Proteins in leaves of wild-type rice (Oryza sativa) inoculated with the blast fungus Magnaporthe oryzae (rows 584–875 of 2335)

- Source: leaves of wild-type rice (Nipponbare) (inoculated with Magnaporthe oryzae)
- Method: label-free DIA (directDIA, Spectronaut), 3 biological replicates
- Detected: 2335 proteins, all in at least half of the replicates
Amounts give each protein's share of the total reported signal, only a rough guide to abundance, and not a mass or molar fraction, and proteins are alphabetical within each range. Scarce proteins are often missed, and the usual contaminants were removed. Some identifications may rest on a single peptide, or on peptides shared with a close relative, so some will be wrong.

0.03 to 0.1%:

| gene | name |
| --- | --- |
| AOC | Allene oxide cyclase, chloroplastic |
| ASA2 | Anthranilate synthase alpha subunit 2, chloroplastic |
| CLPB2 | Chaperone protein ClpB2, chloroplastic |
| CPA | N-carbamoylputrescine amidase |
| CPK20 | Calcium-dependent protein kinase 20 |
| GSH1-1/GSH1-2 | Glutamate--cysteine ligase A, chloroplastic |
| LOC_Os03g04050 | non-specific serine/threonine protein kinase |
| LOC_Os03g04970 | Chaperonin |
| LOC_Os03g05980 | 30S ribosomal protein S4, chloroplastic |
| LOC_Os03g16690 | Os03g0274000 protein |
| LOC_Os03g16960 | 33 kDa secretory protein, putative, expressed |
| LOC_Os03g18590 | Malonyl CoA-acyl carrier protein transacylase containing protein, expressed |
| LOC_Os03g19890 | ETC complex I subunit conserved region family protein, expressed |
| LOC_Os03g19960 | RNA helicase |
| LOC_Os03g21490 | ATP-dependent transporter ycf16, putative, expressed |
| LOC_Os03g21990 | Os03g0339100 protein |
| LOC_Os03g46770 | Retrotransposon protein, putative, Ty1-copia subclass, expressed |
| LOC_Os03g48180 | Os03g0687000 protein |
| LOC_Os03g49770 | Oxysterol-binding protein, expressed |
| LOC_Os03g62750 | ARTEMIS protein, chloroplast, putative, expressed |
| LOC_Os03g62850 | 4-coumarate--CoA ligase |
| LOC_Os03g64400 | Expressed protein |
| LOC_Os10g10500 | V-type proton ATPase subunit a |
| LOC_Os10g11260 | Os10g0190000 protein |
| LOC_Os10g20630 | Os10g0346600 protein |
| LOC_Os10g38710 | glutathione transferase |
| LOC_Os11g02440 | Chalcone-flavonone isomerase family protein |
| LOC_Os11g07910 | Transmembrane 9 superfamily member |
| LOC_Os11g12340 | NB-ARC domain, putative |
| LOC_Os11g13850 | Os11g0242400 protein |
| LOC_Os11g33330 | Xaa-Pro aminopeptidase |
| LOC_Os11g38650 | Glycosyltransferase |
| LOC_Os11g38900 | Os11g0602200 protein |
| LOC_Os11g42550 | Dirigent protein |
| LOC_Os11g46000 | Expressed protein |
| LOC_Os12g04990 | Long-chain-fatty-acid--CoA ligase |
| LOC_Os12g06810 | Os12g0165000 protein |
| LOC_Os12g13390 | Aspartyl aminopeptidase, putative, expressed |
| LOC_Os12g16240 | Isoflavone reductase, putative, expressed |
| LOC_Os12g35040.1 | 2,3-bisphosphoglycerate-independent phosphoglycerate mutase |
| LOC_Os12g42550 | Methyl-CpG binding domain containing protein, expressed |
| LOC_Os12g44230 | HIPL1 protein, putative, expressed |
| MDAR2 | Monodehydroascorbate reductase 2, peroxisomal |
| Os01g0357100 | Ferredoxin--nitrite reductase, chloroplastic |
| Os01g0552300 | Probable protein phosphatase 2C 5 |
| Os01g0887700 | PHD finger protein ALFIN-LIKE 6 |
| Os04g0665700 | Zinc finger CCCH domain-containing protein 31 |
| Os06g0571400 | Elongation factor 1-gamma 3 |
| Os08g0398700 | Aminopeptidase M1-B |
| Os09g0127800 | Coatomer subunit alpha-3 |
| Os09g0362500 | Aminopeptidase M1-C |
| PDS | 15-cis-phytoene desaturase, chloroplastic/chromoplastic |
| PIP2-2 | Probable aquaporin PIP2-2 |
| PL10B | DEAD-box ATP-dependent RNA helicase 52B |
| R40G2 | Ricin B-like lectin R40G2 |
| VDAC6 | Mitochondrial outer membrane protein porin 6 |
| YCHF1 | Obg-like ATPase 1 |
| ZB8 | Phenylalanine ammonia-lyase |

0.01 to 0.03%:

| symbol | protein name |
| --- | --- |
| ABCB25 | ABC transporter B family member 25 |
| AGO4B | Protein argonaute 4B |
| AGPL1 | Glucose-1-phosphate adenylyltransferase large subunit 1, chloroplastic/amyloplastic |
| APY3 | Probable apyrase 3 |
| ARP7 | Actin-related protein 7 |
| AT4 | Acyl transferase 4 |
| BGLU13 | Beta-glucosidase 13 |
| BSK3 | Probable serine/threonine-protein kinase BSK3 |
| CAD3 | Probable cinnamyl alcohol dehydrogenase 3 |
| CAD8B | Probable cinnamyl alcohol dehydrogenase 8B |
| CDKF-1 | Cyclin-dependent kinase F-1 |
| CHI | Chalcone--flavanone isomerase |
| CLA1 | 1-deoxy-D-xylulose-5-phosphate synthase 1, chloroplastic |
| CPK1 | Calcium-dependent protein kinase 1 |
| CPK15 | Calcium-dependent protein kinase 15 |
| CPK24 | Calcium-dependent protein kinase 24 |
| CPK28 | Calcium-dependent protein kinase 28 |
| CPS4 | Syn-copalyl diphosphate synthase, chloroplastic |
| CSLH1 | Cellulose synthase-like protein H1 |
| CYN | Cyanate hydratase |
| CYP74A1 | Allene oxide synthase 1, chloroplastic |
| CYP74A3 | Allene oxide synthase 3 |
| DCD1 | D-cysteine desulfhydrase 1, mitochondrial |
| DJA7A | Chaperone protein dnaJ A7A, chloroplastic |
| DVR | Divinyl chlorophyllide a 8-vinyl-reductase, chloroplastic |
| EGY2 | Probable zinc metalloprotease EGY2, chloroplastic |
| EIF4A3A/EIF4A3B | Eukaryotic initiation factor 4A-III homolog A |
| ETFB | Electron transfer flavoprotein subunit beta, mitochondrial |
| EXPA4 | Expansin-A4 |
| FTSH8 | ATP-dependent zinc metalloprotease FTSH 8, mitochondrial |
| GATB | Glutamyl-tRNA(Gln) amidotransferase subunit B, chloroplastic/mitochondrial |
| GER2 | Germin-like protein 8-3 |
| GLB | Nitrogen regulatory protein P-II homolog |
| GLO1 | Glycolate oxidase 1 |
| GRXS12 | Monothiol glutaredoxin-S12, chloroplastic |
| GWD3 | Phosphoglucan, water dikinase, chloroplastic |
| HEMB | Delta-aminolevulinic acid dehydratase, chloroplastic |
| HOS59 | Homeobox protein knotted-1-like 11 |
| HXK3 | Hexokinase-3 |
| ILL5 | IAA-amino acid hydrolase ILR1-like 5 |
| IPP | Soluble inorganic pyrophosphatase |
| ISA3 | Isoamylase 3, chloroplastic |
| ISPE | 4-diphosphocytidyl-2-C-methyl-D-erythritol kinase, chloroplastic |
| LOC_Os03g01750 | Protein tyrosine phosphatase, putative, expressed |
| LOC_Os03g02780 | Histone H4 |
| LOC_Os03g03450 | anthranilate phosphoribosyltransferase |
| LOC_Os03g04260 | glutathione transferase |
| LOC_Os03g04370 | Expressed protein |
| LOC_Os03g04750 | 60S ribosomal protein L21, putative, expressed |
| LOC_Os03g07420 | Os03g0170300 protein |
| LOC_Os03g07440 | Os03g0170500 protein |
| LOC_Os03g08999 | Os03g0189400 protein |
| LOC_Os03g10190 | serine--tRNA ligase |
| LOC_Os03g12020 | 50S ribosomal protein L15, chloroplast, putative, expressed |
| LOC_Os03g13380 | Transmembrane 9 superfamily member |
| LOC_Os03g13730 | Translocase of chloroplast 34, putative, expressed |
| LOC_Os03g15800 | Os03g0264700 protein |
| LOC_Os03g16210 | Os03g0268900 protein |
| LOC_Os03g16980 | UDP-glucuronic acid decarboxylase 1 |
| LOC_Os03g17600 | Os03g0284600 protein |
| LOC_Os03g19250 | 4-coumarate--CoA ligase |
| LOC_Os03g19290 | Mitochondrial import inner membrane translocase subunit Tim17/Tim22/Tim23 family protein, putative, expressed |
| LOC_Os03g19360 | Uncharacterized protein |
| LOC_Os03g19510 | ATP-dependent Clp protease proteolytic subunit |
| LOC_Os03g19760 | HAD-superfamily hydrolase, subfamily IA, variant 3 containing protein, expressed |
| LOC_Os03g20420 | non-reducing end alpha-L-arabinofuranosidase |
| LOC_Os03g20630 | 14 kDa zinc-binding protein, putative, expressed |
| LOC_Os03g21560 | Os03g0333400 protein |
| LOC_Os03g21600 | Expressed protein |
| LOC_Os03g22730 | Nucleolar protein 58 |
| LOC_Os03g23920 | Expressed protein |
| LOC_Os03g24460 | Branched-chain amino acid aminotransferase, putative, expressed |
| LOC_Os03g25440 | Expressed protein |
| LOC_Os03g27980 | glucan endo-1,3-beta-D-glucosidase |
| LOC_Os03g29350 | von Willebrand factor type A domain containing protein, expressed |
| LOC_Os03g30790 | SPFH domain protein 2, putative, expressed |
| LOC_Os03g31170 | Inosine-uridine preferring nucleoside hydrolase family protein, expressed |
| LOC_Os03g32170 | Os03g0436400 protein |
| LOC_Os03g33580 | Mitotic checkpoint protein BUB3, putative, expressed |
| LOC_Os03g37270 | Os03g0569900 protein |
| LOC_Os03g37640 | Protein DETOXIFICATION |
| LOC_Os03g38970 | Expressed protein |
| LOC_Os03g40670 | glycerophosphodiester phosphodiesterase |
| LOC_Os03g40830 | Cucumisin-like serine protease, putative, expressed |
| LOC_Os03g41510 | Oxidoreductase, aldo/keto reductase family protein, expressed |
| LOC_Os03g44484 | DNA-directed RNA polymerase subunit beta |
| LOC_Os03g44500 | Serine/threonine-protein phosphatase |
| LOC_Os03g45960 | Putative pathogenesis-related thaumatin-like protein |
| LOC_Os03g50010 | Chloroplast outer membrane translocon subunit, putative, expressed |
| LOC_Os03g51000 | 3,4-dihydroxy-2-butanone kinase, putative, expressed |
| LOC_Os03g52690 | CBS domain containing protein, expressed |
| LOC_Os03g53860 | Glycosyl hydrolase family 3 N terminal domain containing protein, expressed |
| LOC_Os03g55270 | Os03g0760600 protein |
| LOC_Os03g56310 | HAD superfamily hydrolase, 5'-Nucleotidase containing protein, expressed |
| LOC_Os03g56800 | Inosine-5'-monophosphate dehydrogenase |
| LOC_Os03g58470 | Linker histone H1 and H5 family protein, expressed |
| LOC_Os03g58530 | ES43, putative, expressed |
| LOC_Os03g59080 | 4-coumarate--CoA ligase |
| LOC_Os03g59360 | Os03g0808300 protein |
| LOC_Os03g60740 | Expressed protein |
| LOC_Os03g60870 | Os03g0823700 protein |
| LOC_Os03g61050 | Defective in exine formation protein, putative, expressed |
| LOC_Os03g61130 | Os03g0826600 protein |
| LOC_Os03g61630 | Os03g0831800 protein |
| LOC_Os03g62620 | Os03g0843300 protein |
| LOC_Os03g64110 | Os03g0858400 protein |
| LOC_Os10g06130 | Os10g0151800 protein |
| LOC_Os10g07229 | Alcohol dehydrogenase 2, putative, expressed |
| LOC_Os10g26390 | Oxidoreductase family, NAD-binding Rossmann fold containing protein, expressed |
| LOC_Os10g31000 | E2 ubiquitin-conjugating enzyme |
| LOC_Os10g32730 | riboflavin kinase |
| LOC_Os10g33630 | Adaptin ear-binding coat-associated protein 2, putative, expressed |
| LOC_Os10g33680 | EF hand family protein, expressed |
| LOC_Os10g35070 | Alpha-galactosidase |
| LOC_Os10g37110 | Os10g0515200 protein |
| LOC_Os10g39010 | Os10g0534500 protein |
| LOC_Os10g39710 | Strictosidine synthase family protein, expressed |
| LOC_Os10g40540 | 3-hydroxyisobutyryl-CoA hydrolase |
| LOC_Os10g40780 | Transcriptional regulator, putative, expressed |
| LOC_Os10g41410 | Nucleoside diphosphate kinase |
| LOC_Os10g42870 | Os10g0579600 protein |
| LOC_Os11g01490 | Outer membrane protein, OMP85 family protein |
| LOC_Os11g03470 | Homoserine dehydrogenase |
| LOC_Os11g04670 | 2-isopropylmalate synthase |
| LOC_Os11g05370 | Ribosomal protein L24, putative |
| LOC_Os11g07470 | Expressed protein |
| LOC_Os11g08100 | Aspartic proteinase Asp1 |
| LOC_Os11g10980 | Pyruvate kinase |
| LOC_Os11g14950 | Acetolactate synthase, small subunit, putative |
| LOC_Os11g16320 | ER membrane protein complex subunit 10 |
| LOC_Os11g17610 | ATP-dependent (S)-NAD(P)H-hydrate dehydratase |
| LOC_Os11g18570 | Cytochrome P450 family protein, expressed |
| LOC_Os11g33120 | Respiratory burst oxidase protein D, putative, expressed |
| LOC_Os11g33394 | Expressed protein |
| LOC_Os11g34350 | ATP-binding cassette sub-family E member 1, putative, expressed |
| LOC_Os11g36430 | RING-type E3 ubiquitin transferase |
| LOC_Os11g39650 | Os11g0610700 protein |
| LOC_Os11g41130 | Os11g0629200 protein |
| LOC_Os11g43750 | Glycoside hydrolase family 28 protein, putative, expressed |
| LOC_Os11g43890 | Expressed protein |
| LOC_Os11g45050 | NB-ARC domain containing protein, expressed |
| LOC_Os11g47820 | Glucan endo-1,3-beta-glucosidase, putative, expressed |
| LOC_Os12g01260 | Sec61beta family protein, expressed |
| LOC_Os12g07310 | Citrate binding protein, putative, expressed |
| LOC_Os12g07580 | Dirigent protein |
| LOC_Os12g10784 | 3-deoxy-8-phosphooctulonate synthase |
| LOC_Os12g12580 | NADP-dependent oxidoreductase P2, putative, expressed |
| LOC_Os12g16220 | Isoflavone reductase, putative, expressed |
| LOC_Os12g16350 | 3-hydroxyisobutyryl-CoA hydrolase |
| LOC_Os12g22030 | Serine hydroxymethyltransferase |
| LOC_Os12g30540 | ubiquitinyl hydrolase 1 |
| LOC_Os12g32986 | Hsp90 protein, expressed |
| LOC_Os12g34380 | Glutathione synthetase |
| LOC_Os12g34890 | Acyl carrier protein |
| LOC_Os12g35580 | Riboflavin synthase |
| LOC_Os12g36180 | Expressed protein |
| LOC_Os12g37260 | Lipoxygenase |
| LOC_Os12g38760 | Purple acid phosphatase |
| LOC_Os12g39420 | Os12g0583900 protein |
| LOC_Os12g40830 | pyridoxal kinase |
| LOC_Os12g43490 | Alpha-amylase/trypsin inhibitor, putative, expressed |
| LTP2-A | Non-specific lipid-transfer protein 2A |
| LYSA | Probable diaminopimelate decarboxylase, chloroplastic |
| MAGO2 | Protein mago nashi homolog 2 |
| MPK1 | Mitogen-activated protein kinase 1 |
| NAAT1 | Nicotianamine aminotransferase 1 |
| NANMT1 | Nicotinate N-methyltransferase 1 |
| Os01g0290100 | Putative L-cysteine desulfhydrase 1 |
| Os01g0618400 | DEAD-box ATP-dependent RNA helicase 25 |
| Os01g0624000 | Neutral ceramidase |
| Os02g0471500 | Probable protein phosphatase 2C 14 |
| Os02g0677700 | Zinc finger CCCH domain-containing protein 17 |
| Os03g0117800 | Protein-ribulosamine 3-kinase, chloroplastic |
| Os03g0134300 | ATP phosphoribosyltransferase, chloroplastic |
| Os03g0216600 | Probable glucan 1,3-alpha-glucosidase |
| Os03g0227000 | Coatomer subunit gamma-1 |
| Os03g0255100 | Beta-galactosidase 6 |
| Os03g0337600 | Uroporphyrinogen decarboxylase 2, chloroplastic |
| Os03g0586800 | Lysine--tRNA ligase |
| Os03g0617900 | Probable N-acetyl-gamma-glutamyl-phosphate reductase, chloroplastic |
| Os03g0827700 | DEAD-box ATP-dependent RNA helicase 3, chloroplastic |
| Os04g0252200 | Probable cleavage and polyadenylation specificity factor subunit 1 |
| Os04g0452000 | Probable protein phosphatase 2C 41 |
| Os04g0560400 | Putative alpha-L-fucosidase 1 |
| Os04g0659500 | Probable protein phosphatase 2C 45 |
| Os04g0682050 | Anamorsin homolog 2 |
| Os05g0150900 | Histidine--tRNA ligase, cytoplasmic |
| Os05g0155601 | Importin subunit alpha-1b |
| Os06g0508700 | Probable methionine--tRNA ligase |
| Os06g0665900 | Thioredoxin O, mitochondrial |
| Os07g0195400 | Phosphoacetylglucosamine mutase |
| Os07g0555200 | Eukaryotic translation initiation factor 4G |
| Os07g0657900 | Thioredoxin reductase NTRC |
| Os08g0192900 | Nucleolin 1 |
| Os08g0288200 | Probable adenylate kinase 5, chloroplastic |
| Os09g0247700 | Auxin transport protein BIG |
| Os09g0533100 | Pantothenate kinase 2 |
| Os11g0174000 | Coatomer subunit beta-1 |
| Os12g0192500 | Probable thiamine biosynthetic bifunctional enzyme, chloroplastic |
| Os12g0434400 | Putative leucine aminopeptidase 1 |
| Os12g0632700 | Malate dehydrogenase, glyoxysomal |
| P5CS1 | Delta-1-pyrroline-5-carboxylate synthase 1 |
| PAS2B/PAS2A | Very-long-chain (3R)-3-hydroxyacyl-CoA dehydratase PASTICCINO 2B |
| PDIL2-2 | Protein disulfide isomerase-like 2-2 |
| PDIL5-2 | Protein disulfide isomerase-like 5-2 |
| PDIL5-4 | Protein disulfide isomerase-like 5-4 |
| petC | Cytochrome b6-f complex iron-sulfur subunit, chloroplastic |
| PHOT2 | Phototropin-2 |
| PHT1-4 | Probable inorganic phosphate transporter 1-4 |
| PHT4;1 | Probable anion transporter 1, chloroplastic |
| PNP1 | Probable polyribonucleotide nucleotidyltransferase 1, chloroplastic |
| PPDK2 | Pyruvate, phosphate dikinase 2 |
| PRXIIE-1 | Peroxiredoxin-2E-1, chloroplastic |
| PYRD | Dihydroorotate dehydrogenase (quinone), mitochondrial |
| QS | Quinolinate synthase, chloroplastic |
| RAR1 | Cysteine and histidine-rich domain-containing protein RAR1 |
| RBP-208 | RNA-binding protein 208 |
| RCN11 | Beta-1,2-xylosyltransferase RCN11 |
| RSZ23 | Serine/arginine-rich splicing factor RSZ23 |
| SAPK2 | Serine/threonine-protein kinase SAPK2 |
| SC34 | Large ribosomal subunit protein uL16z |
| SCAMP2 | Secretory carrier-associated membrane protein 2 |
| SERK2 | LRR receptor kinase SERK2 |
| SODA | Superoxide dismutase [Mn], mitochondrial |
| SPS5 | Probable sucrose-phosphate synthase 5 |
| SUT2 | Sucrose transport protein SUT2 |
| TPR1 | Protein TPR1 |
| TPT | Triose phosphate/phosphate translocator TPT, chloroplastic |
| TUBA1 | Tubulin alpha-1 chain |
| UBC5B | Ubiquitin-conjugating enzyme E2 5B |
| VDAC3 | Mitochondrial outer membrane protein porin 3 |
| VLN2 | Villin-2 |
| VTE4 | Probable tocopherol O-methyltransferase, chloroplastic |
| WSS1 | Receptor protein kinase WSS1 |